# MTX3 – Metaxin, Sus scrofa

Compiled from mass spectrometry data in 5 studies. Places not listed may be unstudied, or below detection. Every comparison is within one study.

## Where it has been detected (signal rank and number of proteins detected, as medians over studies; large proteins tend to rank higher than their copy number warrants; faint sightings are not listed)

anterior pituitary cells  rank 2600 of 6400 (1 study)
caudate nucleus  rank 2600 of 5100 (1 study)
cerebral cortex  rank 2700 of 4600 (1 study)
pituitary gland  rank 3700 of 6400 (1 study)
longissimus dorsi muscle  rank 3300 of 5100 (1 study)
pancreatic ductal organoids  rank 4700 of 8300 (1 study)